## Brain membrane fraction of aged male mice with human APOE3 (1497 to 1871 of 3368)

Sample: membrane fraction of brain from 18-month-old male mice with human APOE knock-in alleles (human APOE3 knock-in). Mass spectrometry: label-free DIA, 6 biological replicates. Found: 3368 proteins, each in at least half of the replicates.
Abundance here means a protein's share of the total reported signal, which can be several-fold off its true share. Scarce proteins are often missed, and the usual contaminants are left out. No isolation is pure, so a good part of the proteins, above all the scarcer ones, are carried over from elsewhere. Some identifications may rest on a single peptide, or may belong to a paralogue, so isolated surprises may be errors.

| gene | amount (ppm) | annotated in |
| --- | --- | --- |
| Chmp4c | 80 | cytoplasm and cytosol |
| Cyp46a1 | 80 | endoplasmic reticulum and microsome membrane |
| Cldn11 | 79 | cell junction and tight junction |
| Arfgef3 | 79 | cytoplasmic vesicle and secretory vesicle |
| Tamm41 | 79 | mitochondrion |
| Ogt | 79 | cytoplasm and nucleus |
| Ccsap | 79 | cytoplasm and cytoskeleton |
| Lama5 | 79 | secreted and extracellular space |
| Slc27a1 | 79 | cell membrane and mitochondrion |
| Dnajb2 | 79 | cytoplasm and nucleus |
| Tsn | 79 | cytoplasm and nucleus |
| Atp6ap2 | 79 | endoplasmic reticulum and lysosome |
| Dync1i2 | 79 | cytoplasm and cytoskeleton |
| Ryr2 | 79 | sarcoplasmic reticulum membrane |
| Anln | 78 | nucleus and cytoplasm |
| Diras2 | 78 | cell membrane |
| Mon2 | 78 | early endosome membrane |
| Grin2a | 78 | cell projection and dendritic spine |
| Strn | 78 | cytoplasm and membrane |
| Mark2 | 78 | cell membrane and lateral cell membrane |
| Dido1 | 78 | cytoplasm and nucleus |
| Pgp | 77 |  |
| Tpd52 | 77 |  |
| Aldh1b1 | 77 | mitochondrion |
| Chd4 | 77 | nucleus and cytoplasm |
| Epn2 | 77 | cytoplasm |
| Sf3b2 | 77 | nucleus |
| Adgrl3 | 77 | cell membrane and postsynaptic cell membrane |
| Pacsin2 | 77 | cytoplasm and cytoskeleton |
| Grm7 | 77 | cell membrane |
| Picalm | 77 | cell membrane and membrane |
| Elmo1 | 77 | cytoplasm and cell membrane |
| Ak5 | 77 | cytoplasm |
| Cpt1c | 77 | synapse and cell projection |
| Sh3glb1 | 77 | cytoplasm and Golgi |
| Kif5c | 76 | cytoplasm and cytoskeleton |
| Adam11 | 76 | presynaptic cell membrane and perikaryon |
| Mlec | 76 | endoplasmic reticulum |
| Cttnbp2 | 76 | cytoplasm and cell cortex |
| Rdh11 | 76 | endoplasmic reticulum |
| Rps27 | 76 | cytoplasm and nucleus |
| Cmtm5 | 76 | membrane |
| Snta1 | 76 | cell membrane and sarcolemma |
| Vps45 | 76 | Golgi and endosome membrane |
| Agpat4 | 76 | endoplasmic reticulum |
| Shisa7 | 76 | postsynaptic density membrane |
| Abr | 76 | cell projection and dendritic spine |
| Csnk1g3 | 76 | cytoplasm |
| Kcnab1 | 76 | cytoplasm and membrane |
| Hint3 | 76 | cytoplasm and nucleus |
| Eif2b1 | 76 | cytoplasm and cytosol |
| Hprt1 | 76 | cytoplasm |
| Psmb3 | 76 | cytoplasm and nucleus |
| App | 76 | cell membrane and membrane |
| Nf1 | 76 | nucleus and nucleolus |
| Slc6a5 | 76 | cell membrane |
| Arhgap32 | 75 | postsynaptic density and cell projection |
| Epdr1 | 75 | lysosome and secreted |
| Ptprn2 | 75 | cytoplasmic vesicle and secretory vesicle membrane |
| Abcb1a | 75 | cell membrane and apical cell membrane |
| Diras1 | 75 | cell membrane |
| Mccc1 | 75 | mitochondrion |
| Asrgl1 | 75 | cytoplasm |
| Rps24 | 75 | cytoplasm and nucleus |
| Asap1 | 75 | cytoplasm and membrane |
| Sec23a | 75 | cytoplasmic vesicle and copii-coated vesicle membrane |
| Ndufaf2 | 75 | mitochondrion |
| Ap3m2 | 75 | Golgi and cytoplasmic vesicle membrane |
| Yes1 | 75 | cell membrane and cytoplasm |
| Preb | 75 | endoplasmic reticulum and nucleus |
| Cavin1 | 74 | membrane and caveola |
| Rimbp2 | 74 | cell membrane and synapse |
| Adcy9 | 74 | cell membrane |
| Pin1 | 74 | nucleus and cytoplasm |
| Ttyh3 | 74 | cell membrane |
| Pex14 | 74 | peroxisome |
| Fmnl2 | 74 |  |
| Ppp2r5c | 74 | nucleus and chromosome |
| Marchf5 | 74 | mitochondrion and endoplasmic reticulum |
| Csnk1d | 74 | cytoplasm and nucleus |
| Cpt2 | 74 | mitochondrion |
| Them6 | 74 | secreted |
| Ahcy | 74 | cytoplasm and melanosome |
| Ssr4 | 74 | endoplasmic reticulum |
| Stum | 74 | membrane |
| Itgav | 74 | cell membrane and cell junction |
| Ctnnd1 | 74 | cell junction and adherens junction |
| Myo6 | 74 | Golgi and nucleus |
| Ppp1r1b | 73 | cytoplasm |
| Vcpip1 | 73 | nucleus and cytoplasm |
| Ruvbl2 | 73 | nucleus and nucleoplasm |
| Ssr1 | 73 | endoplasmic reticulum |
| Chp1 | 73 | nucleus and cytoplasm |
| Rab33b | 73 | Golgi and preautophagosomal structure membrane |
| Gk2 | 73 | mitochondrion and cytoplasm |
| Mtor | 73 | lysosome and endoplasmic reticulum |
| Dazap1 | 73 | cytoplasm and nucleus |
| Hdlbp | 73 | cytoplasm and nucleus |
| Dhrs1 | 73 | endoplasmic reticulum |
| Armc1 | 73 | cytoplasm and mitochondrion |
| Psmd8 | 72 |  |
| Stk32c | 72 |  |
| Cnksr2 | 72 | cytoplasm and membrane |
| Lnpk | 72 | endoplasmic reticulum |
| Ndufab1 | 72 | mitochondrion |
| Cit | 72 | cytoplasm |
| F3 | 72 | membrane |
| Agap3 | 72 | cytoplasm |
| Ntrk2 | 72 | cell membrane and endosome membrane |
| Rcc1 | 72 | nucleus and chromosome |
| Ephb2 | 72 | cell membrane and cell projection |
| Atp9a | 72 | early endosome membrane and recycling endosome membrane |
| Ssbp1 | 72 | mitochondrion |
| Atat1 | 72 | cytoplasm and membrane |
| Atp1a4 | 72 | cell membrane |
| Esd | 72 | cytoplasm and cytoplasmic vesicle |
| Rab12 | 72 | recycling endosome membrane and lysosome |
| Slc12a6 | 72 | cell membrane and basolateral cell membrane |
| Ccdc177 | 72 |  |
| Pck2 | 72 | mitochondrion |
| Emb | 71 | cell membrane and synapse |
| Rims3 | 71 | synapse |
| Aldh1l1 | 71 | cytoplasm and cytosol |
| Smc1a | 71 | nucleus and chromosome |
| Fsd1 | 71 | cytoplasm and cytoskeleton |
| Nomo1 | 71 | endoplasmic reticulum |
| Pde1b | 71 | cytoplasm and cytosol |
| Bcr | 71 | postsynaptic density and cell projection |
| Purb | 71 | nucleus |
| Rrbp1 | 71 | endoplasmic reticulum |
| Vps29 | 71 | cytoplasm and membrane |
| Mccc2 | 71 | mitochondrion |
| Kcna6 | 71 | cell membrane |
| Tra2a | 71 | nucleus |
| Grm1 | 71 | cell membrane and postsynaptic cell membrane |
| Gpx1 | 71 | cytoplasm and mitochondrion |
| Srgap2 | 71 | cell membrane and cell projection |
| Rab44 | 70 | cell membrane |
| Plekhb1 | 70 | membrane and cytoplasm |
| Prkca | 70 | cytoplasm and cell membrane |
| Nme3 | 70 | mitochondrion and cytoplasm |
| Ftl1 | 70 | cytoplasm and cytoplasmic vesicle |
| Nmt1 | 70 | cytoplasm and cytosol |
| Akr1a1 | 70 | cytoplasm and cytosol |
| Slc16a1 | 70 | cell membrane and basolateral cell membrane |
| Tomm40l | 70 | mitochondrion |
| Hdac2 | 70 | nucleus and cytoplasm |
| Ubqln1 | 70 | nucleus and cytoplasm |
| Chmp4b | 70 | cytoplasm and cytosol |
| Glg1 | 70 | cell membrane and Golgi |
| Scai | 70 | membrane and nucleus |
| Rgs7bp | 69 | nucleus and cytoplasm |
| Ctsb | 69 | lysosome and melanosome |
| Ephx1 | 69 | microsome membrane and endoplasmic reticulum |
| Usp14 | 69 | cytoplasm and cell membrane |
| Tmx1 | 69 | endoplasmic reticulum and mitochondrion |
| Rpl8 | 69 | cytoplasm |
| Psap | 69 | secreted and lysosome |
| Me2 | 69 | mitochondrion |
| Nbea | 69 | membrane and endomembrane system |
| Anxa2 | 69 | secreted and extracellular space |
| Rps19 | 69 | cytoplasm and nucleus |
| Hibch | 69 | mitochondrion |
| Tm9sf2 | 69 | endosome membrane and Golgi |
| Traf3 | 69 | cytoplasm and endosome |
| Ppp2r1b | 69 |  |
| Micos13 | 69 | mitochondrion |
| Rasal1 | 69 |  |
| Gars1 | 69 | cytoplasm and mitochondrion |
| Mthfd1 | 69 | cytoplasm |
| Hdac11 | 68 | nucleus |
| Dnajb1 | 68 | cytoplasm and nucleus |
| Map1s | 68 | nucleus and cytoplasm |
| Nfu1 | 68 | mitochondrion and cytoplasm |
| Eloc | 68 | nucleus |
| Strn3 | 68 | cytoplasm and membrane |
| Rmnd1 | 68 | mitochondrion |
| Tf | 68 | secreted |
| Agpat5 | 68 | endoplasmic reticulum and nucleus |
| Bag6 | 68 | cytoplasm and cytosol |
| Hdhd2 | 68 |  |
| Ddb1 | 68 | cytoplasm and nucleus |
| Nipsnap3b | 68 | cytoplasm and cytosol |
| Rnf14 | 68 | cytoplasm and nucleus |
| Slc25a10 | 68 | mitochondrion |
| Pde8a | 68 |  |
| Clvs1 | 68 | Golgi and early endosome membrane |
| Nme2 | 68 | cytoplasm and cell projection |
| Raly | 68 | nucleus |
| Tmem163 | 68 | cytoplasmic vesicle and secretory vesicle |
| Yars1 | 68 | cytoplasm and nucleus |
| Tmx3 | 68 | endoplasmic reticulum |
| Afdn | 68 | cell junction and adherens junction |
| Adh5 | 68 | cytoplasm |
| Slc17a6 | 68 | cytoplasmic vesicle and secretory vesicle |
| Phyhip | 68 |  |
| Klc2 | 67 | cytoplasm and cytoskeleton |
| Epha4 | 67 | cell membrane and cell projection |
| Hcn1 | 67 | cell membrane |
| Sf3b1 | 67 | nucleus |
| Rpl5 | 67 | cytoplasm and nucleus |
| Clic4 | 67 | cytoplasm and cytoskeleton |
| Itgb8 | 67 | cell membrane |
| Nectin1 | 67 | cell membrane and cell junction |
| Cst3 | 67 | secreted |
| Lgi2 | 67 | secreted |
| Cd99l2 | 67 | cell membrane and cell junction |
| Sarnp | 67 | nucleus |
| Dusp15 | 67 | cell membrane |
| Tfrc | 67 | cell membrane and melanosome |
| Ermp1 | 67 | endoplasmic reticulum |
| Psmb6 | 67 | cytoplasm and nucleus |
| Cyld | 67 | cytoplasm and perinuclear region |
| Rtn4rl2 | 67 | cell membrane and membrane raft |
| Mtss2 | 67 | cytoplasm and cell projection |
| Rad23b | 66 | nucleus and cytoplasm |
| Ralb | 66 | cell membrane and midbody |
| Farsb | 66 | cytoplasm |
| Iglon5 | 66 | secreted |
| Tspan2 | 66 | membrane |
| Capza1 | 66 | cytoplasm and cytoskeleton |
| Plxna2 | 66 | cell membrane |
| Igsf21 | 66 | postsynaptic cell membrane |
| Q8C3W1 | 66 | cytoplasm |
| Sf1 | 66 | nucleus |
| Anpep | 66 | cell membrane |
| Akap7 | 66 | nucleus and cytoplasm |
| Pitrm1 | 66 | mitochondrion |
| Rab4a | 66 | membrane and cytoplasm |
| Cndp2 | 66 | cytoplasm |
| Elavl2 | 66 |  |
| Rgs17 | 66 | membrane and synapse |
| Cpe | 65 | cytoplasmic vesicle and secretory vesicle |
| Madd | 65 | cell membrane and cytoplasm |
| Psmc3 | 65 | cytoplasm and nucleus |
| Gpsm1 | 65 | cytoplasm and cytosol |
| Akr1b1 | 65 | cytoplasm |
| Rapgef2 | 65 | cytoplasm and perinuclear region |
| Alad | 65 | cytoplasm and cytosol |
| Ruvbl1 | 65 | nucleus and nucleoplasm |
| Cdc42ep1 | 65 | endomembrane system and cytoplasm |
| Ncoa5 | 65 | nucleus |
| Scarb2 | 65 | lysosome |
| Septin10 | 65 | cytoplasm and cytoskeleton |
| Capn5 | 65 |  |
| Sh3bgrl3 | 65 | cytoplasm and cytosol |
| Hmgb1 | 65 | nucleus and cytoplasm |
| Fkbp3 | 65 | nucleus |
| Nrxn2 | 65 | presynaptic cell membrane |
| Slc25a19 | 65 | mitochondrion |
| Epn1 | 65 | cytoplasm and cell membrane |
| Cdc37 | 65 | cytoplasm |
| Ncln | 65 | endoplasmic reticulum |
| Psmd3 | 65 |  |
| Rheb | 65 | endomembrane system and lysosome |
| Gde1 | 65 | cell membrane and cytoplasmic vesicle membrane |
| Letmd1 | 64 | mitochondrion and nucleus |
| Tpm2 | 64 | cytoplasm and cytoskeleton |
| Scn8a | 64 | cell membrane and cell projection |
| Esyt1 | 64 | endoplasmic reticulum and cell membrane |
| Map2k7 | 64 | nucleus and cytoplasm |
| Ddx3y | 64 | cytoplasm and nucleus |
| Ubqln2 | 64 | cytoplasm and nucleus |
| Nptxr | 64 | membrane |
| Ppm1a | 64 | nucleus and cytoplasm |
| Gucy1b1 | 64 | cytoplasm |
| Psma5 | 64 | cytoplasm and nucleus |
| Prr7 | 64 | cell membrane and postsynaptic cell membrane |
| Psmc2 | 64 | cytoplasm |
| Khdrbs3 | 64 | nucleus |
| Slc39a10 | 64 | cell membrane and apical cell membrane |
| Farsa | 64 | cytoplasm |
| Myo1c | 64 | cytoplasm and nucleus |
| Srr | 64 |  |
| Ppif | 64 | mitochondrion |
| Pmpca | 63 | mitochondrion |
| Taok1 | 63 | cytoplasm |
| Rftn2 | 63 | cell membrane |
| Mob4 | 63 | cytoplasm and perinuclear region |
| Scn1a | 63 | cell membrane |
| Snap23 | 63 | cell membrane and synapse |
| Gsk3a | 63 |  |
| Exoc3 | 63 | cytoplasm and perinuclear region |
| Rps12 | 63 | nucleus and nucleolus |
| Acadsb | 63 | mitochondrion |
| Dnpep | 63 | cytoplasm |
| Omp | 63 | cytoplasm |
| Snx27 | 63 | early endosome membrane and cytoplasm |
| Cab39 | 63 | cytoplasm |
| Tnpo2 | 63 | cytoplasm and nucleus |
| Prps1 | 63 |  |
| Rpl35 | 63 | cytoplasm |
| Mocs3 | 63 | cytoplasm and cytosol |
| Ykt6 | 63 | cytoplasm and cytosol |
| Fam210a | 63 | membrane and mitochondrion |
| Aifm3 | 63 | mitochondrion |
| Bcam | 62 | cell membrane |
| Slc12a9 | 62 | cell membrane and lysosome |
| Pgm1 | 62 | cytoplasm |
| Dtd1 | 62 | nucleus and cytoplasm |
| Gria4 | 62 | cell membrane and postsynaptic cell membrane |
| Rpl34 | 62 | cytoplasm and cytosol |
| Arhgap44 | 62 | cell projection and dendritic spine |
| Grm5 | 62 | cell membrane |
| Ppfia2 | 62 | cytoplasm and cell surface |
| Copb1 | 62 | cytoplasm and Golgi |
| Ppp1r12a | 62 | cytoplasm and cytoskeleton |
| Stx16 | 62 | Golgi |
| Cpsf7 | 62 | nucleus and cytoplasm |
| Ngef | 62 | cytoplasm and membrane |
| Wdr13 | 62 | nucleus |
| Kif5b | 62 | cytoplasm and cytoskeleton |
| Ckm | 62 | cytoplasm |
| Osbp | 62 | cytoplasm and cytosol |
| Ap3d1 | 62 | cytoplasm and Golgi |
| Ethe1 | 61 | cytoplasm and nucleus |
| Kcnc1 | 61 | cell membrane and cell projection |
| Sort1 | 61 | Golgi and endosome membrane |
| Timm17b | 61 | mitochondrion |
| Cryzl2 | 61 |  |
| Abhd6 | 61 | late endosome membrane and lysosome |
| Dguok | 61 | mitochondrion and cytoplasm |
| Ddx59 | 61 | cytoplasm and nucleus |
| Dpm1 | 61 | endoplasmic reticulum |
| Nhp2 | 61 | nucleus and nucleolus |
| Plxnb1 | 61 | cell membrane |
| Pdpr | 61 | mitochondrion |
| Pgs1 | 61 | mitochondrion |
| Brsk2 | 61 | cytoplasm and cytoskeleton |
| Exoc7 | 61 | cytoplasm and cytosol |
| Rnps1 | 61 | nucleus and cytoplasm |
| Plxna1 | 61 | cell membrane |
| Dip2b | 60 | cell projection and dendrite |
| Dek | 60 | nucleus |
| Emc7 | 60 | endoplasmic reticulum |
| Elfn2 | 60 | membrane |
| Snrnp200 | 60 | nucleus |
| Atxn10 | 60 | cytoplasm and perinuclear region |
| Exoc2 | 60 | midbody and midbody ring |
| Capns1 | 60 | cytoplasm and cell membrane |
| Pigs | 60 | endoplasmic reticulum |
| Psma2 | 60 | cytoplasm and nucleus |
| Tmed2 | 60 | cytoplasmic vesicle membrane and cytoplasmic vesicle |
| Gsta4 | 60 | cytoplasm |
| Ube2l3 | 60 | nucleus and cytoplasm |
| Lrrc8a | 60 | cell membrane and lysosome |
| Slc30a9 | 60 | mitochondrion and nucleus |
| Vac14 | 60 | endosome membrane and microsome membrane |
| Dlgap2 | 60 | cell membrane and postsynaptic density |
| Ehd4 | 60 | early endosome membrane and recycling endosome membrane |
| Rpl30 | 60 | cytoplasm |
| Dbnl | 60 | cytoplasm and cytoskeleton |
| Ahsa1 | 60 | cytoplasm and cytosol |
| Sf3a1 | 59 | nucleus |
| Aldh4a1 | 59 | mitochondrion |
| Plxnb2 | 59 | cell membrane |
| Wasl | 59 | cytoplasm and cytoskeleton |
| Atl2 | 59 | endoplasmic reticulum |
| Klc1 | 59 | cell projection and growth cone |
| Psma3 | 59 | cytoplasm and nucleus |
| Prkce | 59 | cytoplasm and cytoskeleton |
| Ube2o | 59 | cytoplasm and nucleus |
| Myo5b | 59 | cytoplasm |
| Syt3 | 59 | cell membrane and cytoplasmic vesicle |
| Pgam5 | 59 | mitochondrion |
| Cdkl5 | 59 | nucleus and cytoplasm |
| Dgke | 58 | membrane and cytoplasm |
| Camk1d | 58 | cytoplasm and nucleus |
| Dnajb11 | 58 | endoplasmic reticulum |
| Tpbg | 58 | cell membrane |
| Specc1 | 58 | nucleus and membrane |
| Mcts1 | 58 | cytoplasm |
| Lsm7 | 58 | nucleus |
| Abcg2 | 58 | cell membrane and apical cell membrane |
| Dctn4 | 58 | cytoplasm and cytoskeleton |